**trpB (Tryptophan synthase beta chain) in Mycolicibacterium smegmatis**

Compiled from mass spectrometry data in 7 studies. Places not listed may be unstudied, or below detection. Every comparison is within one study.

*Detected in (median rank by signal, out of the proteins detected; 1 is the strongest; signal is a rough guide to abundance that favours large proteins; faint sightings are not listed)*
- cultured cells: no. 460 of 3200 (6 studies, 260 to 1000)

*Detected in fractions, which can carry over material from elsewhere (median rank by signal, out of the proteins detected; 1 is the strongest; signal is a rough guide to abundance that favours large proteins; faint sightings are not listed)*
- cultured cells, soluble fraction: no. 350 of 1600 (1 study)
- cultured cells, ribosomes: no. 630 of 3100 (1 study)